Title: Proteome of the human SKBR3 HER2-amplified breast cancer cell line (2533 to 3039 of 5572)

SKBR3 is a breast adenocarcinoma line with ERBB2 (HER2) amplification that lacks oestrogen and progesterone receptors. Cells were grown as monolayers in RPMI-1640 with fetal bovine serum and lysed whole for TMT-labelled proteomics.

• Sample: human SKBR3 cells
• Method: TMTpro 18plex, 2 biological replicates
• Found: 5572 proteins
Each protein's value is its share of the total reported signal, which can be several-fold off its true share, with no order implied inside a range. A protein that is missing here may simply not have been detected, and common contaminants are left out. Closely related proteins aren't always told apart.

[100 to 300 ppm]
• ABHD10
• ADGRE5
• ALOX15B
• ANAPC7
• ARHGAP1
• BRK1
• CC2D1B
• CCS
• CD2BP2
• CDC37
• CDC40
• CLU
• CSNK2B
• DIS3L2
• ENGASE
• GID8
• GRIPAP1
• HIP1
• LUC7L
• MORC3
• MOV10
• MRPS18C
• MRPS9
• MTHFD2
• NDUFA5
• PAFAH1B2
• PARP14
• PHF6
• PIP4K2C
• PIR
• PON2
• PTBP3
• RAB4A
• RAI14
• RBBP4
• RPS27A
• S100A8
• SAMD4B
• SLAIN2
• STMN1
• TBC1D4
• TECR
• TP53RK
• TRMT1
• TXNIP
• VRK1
• VRK2
• ZYX

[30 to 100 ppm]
• AAR2
• ABLIM1
• ACBD3
• ACOX3
• ACSF3
• ACTL6A
• ACTR6
• ACTR8
• ACYP1
• ADI1
• ADIRF
• ADPGK
• AFTPH
• AGR2
• AIF1L
• AK6
• ALCAM
• ANAPC4
• ANAPC5
• AP3S2
• AP4E1
• APAF1
• ARHGAP32
• ARHGEF12
• ARL3
• ARMC6
• ARPC3
• ARPIN
• ASAP2
• ASH2L
• ATE1
• ATG4A
• ATP5PF
• ATP6V1D
• ATPAF1
• AVEN
• BAG1
• BAG5
• BAZ2A
• BCAS2
• BCKDHB
• BNIP1
• BRD1
• BRD7
• BSG
• BTF3L4
• BUB3
• C11orf68
• CARHSP1
• CASP7
• CBX8
• CCDC86
• CCNH
• CDC123
• CDC27
• CDK7
• CEP170
• CEP192
• CEP43
• CEPT1
• CFDP1
• CGN
• CHAF1B
• CHD1
• CHD8
• CHMP2A
• CHUK
• CLINT1
• CLPB
• CMAS
• CMSS1
• COASY
• COBL
• COG5
• COIL
• COMMD3
• COMMD7
• CORO2A
• CORO7
• COX15
• CPOX
• CSGALNACT2
• CTBP2
• CYB5A
• CYRIB
• DBI
• DCP1A
• DCTN3
• DDR1
• DDX20
• DDX28
• DDX59
• DECR2
• DHRS13
• DIAPH2
• DNAJC10
• DNASE2
• DPP7
• DRAP1
• DSCC1
• DUSP12
• DUSP23
• DYNC1LI2
• ECD
• ECSIT
• EEF2K
• EHBP1
• EI24
• EIF4G3
• ELAPOR1
• ELF3
• ELOA
• ELP2
• ENOSF1
• ERC1
• ERCC2
• ERGIC3
• ETHE1
• FAM162A
• FAM20B
• FAM98B
• FBXO22
• FKBP3
• FNDC3B
• FOXRED1
• FPGT
• FUBP3
• G3BP2
• GADD45GIP1
• GAN
• GAR1
• GBA1
• GGCX
• GHITM
• GK
• GNA15
• GNB1
• GNB1L
• GNE
• GORASP2
• GPR89B
• GRK2
• GRWD1
• GSK3B
• GTF2F1
• GTF2F2
• GTPBP1
• GUK1
• HDAC6
• HDGFL2
• HEATR5A
• HECTD3
• HECTD4
• HERC1
• HIBCH
• HINT1
• HNRNPLL
• HOOK1
• HSF1
• IBA57
• IFIT5
• IGF2BP2
• IGSF3
• IKBKB
• IL18
• INO80
• INPP4B
• INTS14
• INTS4
• INTS6
• IPO8
• KEAP1
• KIF1C
• KIF2C
• KPNA6
• KRAS
• LAMC1
• LGALS8
• LIMS1
• LIPA
• LRCH4
• LRPAP1
• LRRC41
• LRRC8E
• LTV1
• LYAR
• MAN1B1
• MAN2B1
• MANF
• MAP2K2
• MAP2K4
• MAP2K6
• MAPK14
• MAPK3
• MAU2
• MBD2
• MCTS1
• MED14
• MED15
• MGST1
• MICOS13
• MKNK1
• MMAB
• MORF4L1
• MOSPD2
• MPDU1
• MRPL17
• MRPL24
• MRPL30
• MRPS18B
• MTAP
• MTCH1
• MTCL2
• MTIF3
• MTMR14
• MTR
• MVD
• MYCBP
• MYDGF
• N4BP1
• NARS2
• NCBP3
• NCOR1
• NDUFA10
• NDUFA2
• NDUFA4
• NDUFAF1
• NDUFB10
• NDUFB11
• NFRKB
• NOL9
• NOM1
• NPC1
• NPRL3
• NSA2
• NT5C3B
• NUB1
• NUP58
• NUP62
• NUP85
• NUSAP1
• NXF1
• OBSL1
• OCRL
• OPTN
• OSBPL9
• OSGEP
• OTUD7B
• PAF1
• PAIP1
• PALS2
• PANK3
• PATJ
• PAWR
• PAXX
• PCM1
• PCNT
• PEPD
• PEX16
• PEX6
• PFKFB2
• PHF5A
• PIGK
• PIP5K1A
• PKN1
• PKP4
• PLPBP
• PNPO
• POLD2
• POLR1C
• POLR1D
• POLR2E
• POLR2G
• POU2F1
• PPP1CB
• PPP1R14B
• PPP1R3D
• PPP1R7
• PPP1R8
• PPP1R9B
• PPP2R1B
• PPP2R2A
• PPP2R5A
• PPP2R5D
• PPP6R1
• PPWD1
• PREB
• PREPL
• PRIM1
• PRKCA
• PRPF38A
• PRPSAP1
• PRPSAP2
• PSAP
• PSMB7
• PSMD8
• PTCD2
• PTGR2
• PTK2
• PTPN12
• PTPN2
• PTRH2
• PYCR2
• QDPR
• QSOX2
• RAB25
• RAB31
• RABGAP1L
• RABGGTB
• RABL6
• RAD23A
• RALA
• RALB
• RANBP9
• RARS2
• RAVER1
• RBBP5
• RBBP6
• RBBP7
• RBM22
• RCC1L
• RELA
• REPS1
• RGS3
• RHOB
• RHOG
• RIOK3
• RMDN3
• RMND1
• RNF214
• RPF2
• RPIA
• RPS6KA3
• RRP1
• RRP7A
• RSF1
• RSRC1
• RUFY1
• SAAL1
• SCAF11
• SCARB2
• SEC11C
• SEC62
• SEH1L
• SEL1L
• SERPINB6
• SETDB1
• SFXN2
• SGSM3
• SH2D4A
• SH3PXD2B
• SIPA1L3
• SLC25A40
• SLC27A3
• SLC4A7
• SLC5A6
• SLC7A1
• SMAP
• SMYD5
• SNRNP40
• SNX12
• SNX14
• SPAG5
• SPART
• SPATA20
• SPCS2
• SPECC1L
• SRBD1
• SRFBP1
• SRGAP1
• SRSF6
• SRSF9
• ST3GAL4
• STAMBP
• STEEP1
• STK10
• STX16
• SUGT1
• SURF6
• SYNE1
• SYNGR2
• SYNJ2
• TAOK1
• TASOR
• TBC1D10B
• TBC1D24
• TBC1D2B
• TBCA
• TBCB
• TBPL1
• TC2N
• TEX264
• TGOLN2
• THOC5
• THYN1
• TIMMDC1
• TLK1
• TM9SF4
• TMEM126A
• TMEM135
• TMEM164
• TMEM33
• TMF1
• TNS3
• TOM1L2
• TOR1B
• TRAPPC13
• TRAPPC3
• TRAPPC5
• TRAPPC6A
• TRAPPC6B
• TRAPPC8
• TRIM33
• TRIM56
• TRIO
• TRPS1
• TTI1
• TUBB3
• TWF1
• TXLNG
• UACA
• UBE2K
• UBE2S
• UBXN7
• UCHL3
• UHRF1
• UNC93B1
• UQCC2
• USP28
• USP34
• USP4
• VAT1
• VPS18
• VPS26B
• VTI1B
• WASF2
• WDFY3
• WDR18
• WDR33
• WDR44
• WDR48
• WDR5
• WDR81
• XPNPEP3
• XPO6
• XRCC1
• YAP1
• YBX3
• YTHDF1
• YWHAH
• ZBTB10
• ZC3HAV1
• ZCCHC3
• ZCCHC8
• ZMYM3
• ZNF217
• ZNF574
• ZNF598
• ZNF644